## Homo sapiens PCK1 Phosphoenolpyruvate carboxykinase, cytosolic [GTP]

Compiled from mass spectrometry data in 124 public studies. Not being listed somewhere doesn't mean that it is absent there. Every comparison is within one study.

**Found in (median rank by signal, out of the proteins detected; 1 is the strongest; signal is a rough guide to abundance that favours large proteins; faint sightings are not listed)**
• kidney cortex | rank 170 of 4600 (2 studies, 140 to 190)
• intestinal organoid monolayers (Homo sapiens with microbial community) | rank 230 of 6300 (1 study)
• kidney tubulointerstitium | rank 250 of 6800 (1 study)
• kidney | rank 230 of 2700 (10 studies, middle half 170 to 260)
• cultured adipocytes | rank 380 of 6000 (1 study)
• thoracic aorta | rank 540 of 6800 (1 study)
• kidney tubules | rank 470 of 5000 (1 study)
• tubulointerstitium | rank 320 of 1300 (1 study)
• adipocytes | rank 580 of 3700 (2 studies, 78 to 1100)
• small intestine epithelium | rank 290 of 890 (1 study)
• liver | rank 730 of 4700 (19 studies, middle half 630 to 910)
• hepatocytes | rank 660 of 3500 (7 studies, 410 to 1500)
• jejunal enterocytes | rank 870 of 6200 (1 study)
• jejunal mucosa | rank 900 of 6400 (1 study)
• liver spheroids | rank 730 of 3700 (2 studies, 560 to 890)
• colon goblet cells | rank 990 of 6800 (1 study)
• brown adipocytes | rank 690 of 3100 (1 study)
• bile | rank 570 of 2000 (2 studies, 550 to 590)
• thyroid | rank 610 of 2200 (1 study)
• primary hepatocytes | rank 990 of 5400 (2 studies, 720 to 1300)
• LS174T cells | rank 1000 of 6000 (1 study)
• colorectal cancer organoids | rank 940 of 3800 (2 studies, 590 to 1300)
• glomerulus | rank 880 of 2900 (2 studies, 690 to 1100)
• ACH-3P cells | rank 870 of 2600 (1 study)
• blood | rank 530 of 950 (1 study)
• HepAD38 cells | rank 1200 of 4400 (1 study)
• hepatocyte spheroids | rank 1100 of 3200 (3 studies, 920 to 1400)
• colon organoids | rank 1700 of 7500 (1 study)
• ileum | rank 1200 of 3500 (1 study)
• subcutaneous adipose tissue | rank 1100 of 3100 (4 studies, 640 to 3000)
• C3A cells | rank 1200 of 3400 (1 study)
• metastatic pancreatic ductal adenocarcinoma tumor | rank 1900 of 7000 (1 study)
• duodenum | rank 890 of 1500 (1 study)
• SGBS preadipocytes | rank 1200 of 2600 (1 study)
• colon mucosa | rank 1600 of 4200 (3 studies, 1400 to 1700)
• urine | rank 1200 of 2200 (5 studies, 610 to 1600)
• transplanted colon organoids | rank 2000 of 6700 (1 study)
• intestinal epithelial cell monolayers | rank 2000 of 5500 (1 study)
• visceral adipose tissue | rank 1200 of 1900 (2 studies, 920 to 1500)
• KM12SM cells | rank 2400 of 6700 (1 study)
• ovarian carcinoma | rank 2000 of 4400 (1 study)
• endometrium | rank 1900 of 4000 (1 study)
• intestine | rank 1500 of 2400 (2 studies, 1300 to 1700)
• HepG2 cells | rank 2600 of 6700 (5 studies, 1700 to 5400)
• HepaRG cells | rank 1500 of 2200 (1 study)
• pancreatic neuroendocrine neoplasm | rank 2700 of 7000 (1 study)
• colon | rank 2200 of 4400 (4 studies, 1700 to 3000)
• skull bone marrow | rank 2300 of 4300 (1 study)
• jejunal enteroids | rank 3100 of 6700 (1 study)
• colorectal tumor | rank 3800 of 10000 (1 study)
• choroid plexus organoids | rank 3000 of 6300 (1 study)
• liver metastasis | rank 3600 of 7000 (1 study)
• SW480 cells | rank 3600 of 6900 (1 study)
• synovial membrane | rank 3600 of 7000 (1 study)
• breast | rank 3000 of 5000 (2 studies, 1600 to 4500)
• enteroids | rank 3400 of 6300 (1 study)
• Merkel cell carcinoma xenograft tumor (Homo sapiens with Mus musculus) | rank 4700 of 11000 (1 study)
• GP2d cells | rank 3700 of 6200 (1 study)
• astrocytes (Homo sapiens with Human immunodeficiency virus 1 with Severe acute respiratory syndrome coronavirus 2) | rank 3700 of 5600 (1 study)
• LS180 cells | rank 5600 of 11000 (1 study)
• SUM159PT cells | rank 4700 of 7200 (1 study)
• HEK293T cells | rank 5200 of 8100 (1 study)
• MDA-MB-468 cells | rank 6500 of 11000 (1 study)

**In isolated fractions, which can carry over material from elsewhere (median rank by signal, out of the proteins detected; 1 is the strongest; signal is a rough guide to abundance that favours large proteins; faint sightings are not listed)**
• kidney tubulointerstitium, extracellular matrix-enriched fraction | rank 97 of 1500 (1 study)
• blood serum, depleted of abundant proteins | rank 190 of 1200 (1 study)
• liver, RIPA-insoluble fraction | rank 220 of 1600 (1 study)
• glomerulus, extracellular matrix-enriched fraction | rank 240 of 1100 (1 study)
• breast adipose tissue, extracellular vesicles | rank 450 of 2300 (1 study)
• adipocytes, mitochondria | rank 420 of 2000 (1 study)
• MCF-12F cells, mitochondria | rank 430 of 2100 (1 study)
• glomerulus, cellular fraction | rank 640 of 2300 (1 study)
• liver, RIPA-soluble fraction | rank 660 of 2200 (1 study)

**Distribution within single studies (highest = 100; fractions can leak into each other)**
• hepatocytes 100
• adipocytes 100, white adipose tissue 34

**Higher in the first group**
• adipogenic differentiation (14 days) vs undifferentiated, in human bone marrow-derived mesenchymal stromal cells expanded in culture: quantified only in Adipocytes (n=5)
• 3D culture vs 2D culture, in human C3A hepatocellular carcinoma cells: 5.6× (n=3)
• differentiated cells vs stem cells, in differentiated epithelial cells of human colon organoids grown in vitro vs stem cells of human colon organoids grown in vitro: 5.8× (n=3)
• rosiglitazone vs solvent control, in adipocytes differentiated in culture from stromal vascular fraction cells of human subcutaneous adipose tissue: 43× (n=7)
• serum-free substitute vs fetal bovine serum at seeding, 1 week culture, in 3D spheroids of primary human hepatocytes: 2.6× (n=4)
• acetaminophen plus interleukin-6 vs interleukin-6 alone, in human HepG2 hepatoma cells: 4.4× (n=3)
• diclofenac plus interleukin-6 vs interleukin-6 alone, in human HepG2 hepatoma cells: 1.9× (n=3)
• acetaminophen vs DMSO vehicle, in human HepG2 hepatoma cells: 3.6× (n=3)
• diclofenac vs DMSO vehicle, in human HepG2 hepatoma cells: 1.6× (n=3)
• basal-out suspension culture vs Matrigel culture, both in differentiation medium for 6 days, in human jejunal enteroids derived from adult stem cells: 34× (n=4)
• apical-out suspension culture vs Matrigel culture, both in differentiation medium for 6 days, in human jejunal enteroids derived from adult stem cells: 9.4× (n=4)
• hepatocellular carcinoma vs intrahepatic cholangiocarcinoma on normal liver, in fresh-frozen tumour tissue from patients with liver or bile duct cancers: 23× (n=6)
• rosiglitazone vs DMSO (4 days), in in vitro differentiated human SGBS adipocytes: 11× (n=4)
• 10 µM AKR1C1 inhibitor vs DMSO (4 days), in in vitro differentiated human SGBS adipocytes: 3.4× (n=4)
• 10 µM BPS vs DMSO (4 days), in in vitro differentiated human SGBS adipocytes: 2.6× (n=4)
• 10 µM TBBPA vs DMSO (4 days), in in vitro differentiated human SGBS adipocytes: 3.8× (n=4); this study has 7 more such comparisons
• hypoxia vs normoxia, both at pH 7.4, in human SW1222 colorectal cancer cells: 2.4× (n=3)
• hypoxia vs normoxia, both at pH 6.4, in human SW1222 colorectal cancer cells: 2.7× (n=3)
• acidic pH 6.4 vs pH 7.4, both in hypoxia, in human SW1222 colorectal cancer cells: 4.4× (n=3)

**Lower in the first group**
• triple-negative breast tumor vs matched adjacent non-tumor tissue, in surgically resected breast tissue from patients with triple-negative breast cancer: 3× (n=9)
• primary colorectal cancer tumour vs normal colon tissue, in formalin-fixed paraffin-embedded tissue from colorectal cancer patients: 2.9× (n=16)
• primary colorectal carcinoma vs normal adjacent mucosa, in colon tissue of patients with metastatic colorectal cancer: 8.5× (n=4)
• colorectal cancer tumor vs adjacent normal tissue, in colon tissue from colorectal cancer patients: 8.9× (n=45)
• colorectal cancer vs adenoma, in colorectal carcinoma tissue vs colorectal adenoma tissue: 2.1× (n=30)
• PIM3 overexpression vs empty vector control, in stably transduced human cultured cells: 4× (n=3)
• ulcer edge vs paired non-involved tissue, in ileal biopsies from patients with Crohn's disease: 3.1× (n=8)
• hepatocellular carcinoma tumor vs adjacent non-tumor tissue, in liver tissue from patients with hepatocellular carcinoma: 11× (n=124)
• hepatocellular carcinoma tumor vs matched adjacent non-tumor tissue, in liver tissue of hepatocellular carcinoma patients: 28× (n=8)
• lymphocyte-rich hepatocellular carcinoma vs adjacent normal tissue, in formalin-fixed paraffin-embedded liver tissue from patients with hepatocellular carcinoma: 2.5× (n=13)
• hepatocellular carcinoma tumor vs adjacent non-tumorous liver, in immune cell-depleted cell pellets (tumor, hepatocyte and stromal cells) from liver tissue of patients with hepatocellular carcinoma: 12× (n=29)
• severe alcohol-related hepatitis vs healthy liver, in RIPA-soluble protein fraction of human liver tissue: 2.1× (n=11)
• severe alcohol-related hepatitis vs healthy liver, in RIPA-insoluble protein fraction of human liver tissue: 2.1× (n=11)
• BCL2 inhibitor (72 h) vs DMSO, in human high-grade serous ovarian cancer cells: quantified only in DMSO (n=3)
• MEK inhibitor (72 h) vs DMSO, in human high-grade serous ovarian cancer cells: 2.5× (n=3)
• recipients 1 year after transplantation vs donors before transplantation, in urine of people in living kidney transplantation: 1.8× (n=4)
• severe obesity vs non-obese controls, in visceral abdominal adipose tissue of adults: 2.2× (n=16)

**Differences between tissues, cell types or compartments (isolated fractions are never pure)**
• supermeres vs extracellular vesicle pellet, 3D culture, in conditioned medium of human DiFi colorectal cancer cells: quantified only in EV pellet 3D (n=3)
• hepatic stellate cells vs hepatocytes, in Homo sapiens: quantified only in Hepatocytes (n=3)
• liver sinusoidal endothelial cells vs hepatocytes, in Homo sapiens: quantified only in Hepatocytes (n=3)

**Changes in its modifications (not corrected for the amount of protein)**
• S19 phosphorylation (P35558): 2 µM rosiglitazone vs solvent control, in differentiated human SGBS adipocytes at day 12: quantified only in rosiglitazone (n=4)